Title: ELOC – Elongin-C, Sus scrofa

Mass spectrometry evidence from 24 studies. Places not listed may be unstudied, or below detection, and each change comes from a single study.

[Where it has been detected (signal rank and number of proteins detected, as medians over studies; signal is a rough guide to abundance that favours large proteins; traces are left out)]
• left atrium [rank 640 of 5200 (1 study)]
• right atrium [rank 650 of 5200 (1 study)]
• right ventricle [rank 670 of 5000 (1 study)]
• left ventricle [rank 670 of 5000 (1 study)]
• pancreatic ductal organoids [rank 950 of 8300 (1 study)]
• skeletal muscle [rank 470 of 1900 (2 studies, 450 to 490)]
• fermented sausage (Sus scrofa with Lactococcus lactis) [rank 530 of 1900 (1 study)]
• sperm [rank 570 of 1800 (1 study)]
• duodenum [rank 820 of 3500 (1 study)]
• liver [rank 1000 of 5600 (1 study)]
• pancreas [rank 1200 of 6500 (2 studies, 980 to 1300)]
• cecum [rank 980 of 3500 (1 study)]
• distal colon [rank 940 of 3200 (1 study)]
• sperm [rank 710 of 1700 (1 study)]
• airway leukocytes [rank 860 of 2400 (1 study)]
• artery [rank 820 of 2100 (1 study)]
• lung [rank 1200 of 4600 (1 study)]
• proximal colon [rank 1100 of 3500 (1 study)]
• lung [rank 1300 of 4200 (2 studies, 1000 to 1600)]
• breast [rank 1000 of 2200 (1 study)]
• heart left ventricle [rank 860 of 1300 (1 study)]
• cerebral cortex [rank 1600 of 4600 (1 study)]
• caudate nucleus [rank 1700 of 5100 (1 study)]
• jejunum (Sus scrofa domesticus with Porcine epidemic diarrhea virus) [rank 870 of 1300 (1 study)]
• jejunum [rank 890 of 1300 (1 study)]
• lung upper lobe [rank 1300 of 2900 (1 study)]
• lung lower lobe [rank 1400 of 3200 (1 study)]
• oocytes [rank 1200 of 1700 (1 study)]
• endometrium [rank 2300 of 5100 (1 study)]
• anterior pituitary cells [rank 2800 of 6400 (1 study)]
• jejunum [rank 2200 of 3500 (1 study)]
• kidney [rank 2200 of 3300 (1 study)]
• granulosa cells [rank 2200 of 3100 (1 study)]

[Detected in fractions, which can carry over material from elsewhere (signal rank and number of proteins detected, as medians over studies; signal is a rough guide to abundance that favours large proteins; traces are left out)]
• kidney, cytosol [rank 300 of 1600 (1 study)]